## Tceal5 – Transcription elongation factor A protein-like 5, Mus musculus

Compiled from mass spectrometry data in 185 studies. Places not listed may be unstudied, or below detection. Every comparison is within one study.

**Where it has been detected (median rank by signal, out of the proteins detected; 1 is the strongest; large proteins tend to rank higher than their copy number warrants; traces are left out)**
- dentate gyrus granule cell layer; rank 300 of 3700 (1 study)
- cultured hippocampal neurons; rank 340 of 4400 (1 study)
- thalamus; rank 680 of 8800 (1 study)
- retina; rank 510 of 4400 (13 studies, middle half 340 to 670)
- hippocampal CA pyramidal cell layer; rank 580 of 3800 (1 study)
- neural retina; rank 750 of 6200 (2 studies, 540 to 960)
- striatum; rank 660 of 4700 (9 studies, middle half 610 to 680)
- brain interstitial fluid; rank 220 of 510 (1 study)
- cerebellum; rank 580 of 3400 (11 studies, middle half 440 to 750)
- cortex; rank 550 of 2500 (5 studies, 460 to 940)
- brain; rank 830 of 5400 (35 studies, middle half 570 to 1300)
- cerebral cortex; rank 900 of 6300 (11 studies, middle half 610 to 1100)
- ventral tegmental area; rank 670 of 3200 (1 study)
- hypothalamus; rank 670 of 3300 (7 studies, 350 to 2400)
- cortico-hippocampal neurons; rank 760 of 3800 (1 study)
- hippocampus; rank 900 of 4400 (32 studies, middle half 640 to 1700)
- hippocampal neurons; rank 1400 of 8000 (1 study)
- prefrontal cortex; rank 1400 of 6200 (3 studies, 600 to 3000)
- pancreatic islets; rank 1400 of 5700 (2 studies, 1200 to 1700)
- inhibitory forebrain neurons; rank 1200 of 3800 (1 study)
- cortical GFP-negative cells; rank 1400 of 3900 (2 studies, 1000 to 1700)
- olfactory bulb; rank 1200 of 2800 (1 study)
- muscle; rank 1300 of 3500 (1 study)
- brainstem; rank 1600 of 5000 (2 studies, 1500 to 1800)
- spinal cord; rank 1400 of 3400 (4 studies, 750 to 1600)
- corpus callosum; rank 1800 of 5100 (2 studies, 890 to 2700)
- Hepa 1-6 cells; rank 2100 of 6100 (2 studies, 770 to 3500)
- midbrain; rank 2000 of 5100 (1 study)
- forebrain; rank 1900 of 4700 (2 studies, 570 to 3300)
- motor cortex; rank 1300 of 2100 (1 study)
- nucleus accumbens; rank 1800 of 3600 (2 studies, 500 to 3000)
- cerebrospinal fluid; rank 1500 of 2800 (1 study)
- embryonic cerebral cortex; rank 2300 of 6200 (2 studies, 2300 to 2400)
- circle of Willis; rank 1900 of 4000 (1 study)
- hepatoma cells; rank 2800 of 8600 (1 study)
- aorta; rank 2000 of 4200 (2 studies, 1800 to 2200)
- medial prefrontal cortex; rank 1600 of 2400 (1 study)
- cortical neurons (Mus musculus with West Nile virus); rank 2300 of 4800 (1 study)
- skeletal muscle; rank 2100 of 3800 (5 studies, 640 to 2300)
- cortical neurons; rank 2600 of 5500 (5 studies, 870 to 3100)
- neocortex; rank 2600 of 5100 (1 study)
- cortical cultures; rank 2400 of 4200 (1 study)
- astrocytes; rank 3100 of 6200 (1 study)
- brain endothelial cells; rank 3400 of 7200 (1 study)
- cardiac outflow tract; rank 3300 of 6200 (1 study)
- soleus muscle; rank 2700 of 4200 (3 studies, 780 to 2900)
- thoracic aorta; rank 3700 of 7900 (1 study)
- muscle stem cells; rank 3500 of 5900 (2 studies, 2600 to 4400)
- dorsal root ganglion; rank 4300 of 8800 (2 studies, 3300 to 5400)
- intestine; rank 4300 of 7800 (2 studies, 3400 to 5200)
- ovary; rank 4400 of 7900 (1 study)
- MIN6 cells; rank 4600 of 8300 (1 study)
- posterior presomitic mesoderm; rank 4600 of 7800 (1 study)
- spleen; rank 4900 of 8600 (2 studies, 3500 to 6300)
- somites; rank 4700 of 7800 (1 study)
- anterior presomitic mesoderm; rank 4800 of 7800 (1 study)
- large intestine; rank 5000 of 7300 (1 study)
- hippocampal graft (Homo sapiens with Mus musculus); rank 5100 of 7600 (1 study)
- primary neurons; rank 5700 of 9200 (1 study)
- mammary xenograft tumor (Homo sapiens with Mus musculus); rank 5600 of 8300 (1 study)

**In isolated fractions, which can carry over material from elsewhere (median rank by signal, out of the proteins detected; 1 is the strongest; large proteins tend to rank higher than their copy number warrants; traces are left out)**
- inferior colliculus, synaptosome-enriched P2 fraction; rank 530 of 4700 (1 study)
- cortical neuron soma, soma; rank 730 of 5800 (1 study)
- cerebral cortex, cytosol; rank 1200 of 8200 (1 study)
- cerebellum, synaptic membranes; rank 790 of 3000 (1 study)
- cortical cultures, culture medium (Mus musculus with Human alphaherpesvirus 1); rank 760 of 2600 (1 study)
- hippocampus, cytosol; rank 1600 of 7800 (1 study)

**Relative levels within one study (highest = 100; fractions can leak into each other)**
- cerebellum 100, telencephalon 94, skeletal muscle 45, kidney 35, down to heart 23
- brain 100, liver 8, kidney 8
- brain 100, skeletal muscle 23, large intestine 7, stomach 4, down to spleen 2

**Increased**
- brain of C57BL/6J mice; 4 weeks vs 1 week of age: 1.9× (n=9)
- brain of adult male C57BL/6 mice; repetitive mild closed head injury with vehicle vs naive uninjured: 2.8× (n=4)
- cultured dorsal root ganglion explants of adult wild-type mice; oxaliplatin (50 uM, 48 h) vs vehicle: 2× (n=4)
- whole lenses of postnatal day 1 C57BL/6J mice vs whole lenses of embryonic day 15.5 C57BL/6J mice; postnatal day 1 vs embryonic day 15.5, wild type: 1.3× (n=3)
- liver of mice; Suox knockout vs wild type: 2.2× (n=5)
- liver of mice; liver-specific Lonp1 knockout vs wild type: quantified only in Lonp1 knockout (n=3)
- cytoplasmic fraction of livers from 3-month-old C57BL/6 mice; hepatocyte-specific Atg7 knockout vs control: 4.4×
- neocortex lysate of CD-1 mice; E15.5 vs E14: 1.9× (n=3)
- neocortex lysate of CD-1 mice; P0 vs E17: 1.5× (n=3)

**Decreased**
- aorta arch of adult male Ldlr-/- mice; high-fat diet vs normal chow diet: 1.8× (n=5)
- cranial motor neurons induced from mouse embryonic stem cells; cyclopiazonic acid (36 h) vs untreated: 2× (n=2)
- mouse Hepa1-6 hepatoma cells; 6-AN/Cys@ZIF-8 (24 h) vs untreated: 1.8× (n=4)
- kidney of C57BL/6J mice; 4 weeks vs 1 week of age: 2.5× (n=10)
- liver of C57BL/6J mice; 4 weeks vs 1 week of age: quantified only in 1 week (n=10)
- cytoplasmic fraction of livers from 3-month-old C57BL/6 mice; p62 T352A knock-in vs p62 wild type, both with hepatocyte Atg7 knockout: 5×
- quadriceps muscle of young mice; voluntary wheel running vs sedentary, female mice at ZT16: 1.7× (n=3)
- back skin of adult mice; imiquimod with vehicle gel vs vehicle gel only: 1.7× (n=6)

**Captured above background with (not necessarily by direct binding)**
- BioID streptavidin pull-downs from cultured mouse cortical neurons; MECP2 BioID pull-down vs luciferase BioID control: 4× (n=3)
- streptavidin pull-downs from L3-L5 dorsal root ganglia of adult mice fed biotin water; Advillin-Cre TurboID vs Cre-negative control, both given biotin water: 5.3× (n=8)

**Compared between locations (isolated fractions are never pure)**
- Mus musculus; brain capillary fraction vs whole brain lysate: 5.3× lower (n=4)
- Mus musculus synaptic membranes; cerebellum vs hippocampus, males: 2.2× higher (n=4)
- Mus musculus; GFP-positive interneurons vs GFP-negative cells, both from sham mice: 2.1× higher (n=6)
- Mus musculus; dentate gyrus granule cells vs CA pyramidal cells: 2× higher (n=2)
- Mus musculus; dorsal spinal cord vs dorsal root ganglia: 1.9× lower (n=6)
- Mus musculus; kidney vs brain: 13× lower (n=2)
- Mus musculus; liver vs brain: 13× lower (n=2)

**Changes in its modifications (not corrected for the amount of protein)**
- T117 phosphorylation (Q8CCT4): hippocampus of adult male C57BL/6N mice; pilocarpine-induced status epilepticus vs mock treatment, both 4 h after, diazepam given to both: 1.5× higher (n=4)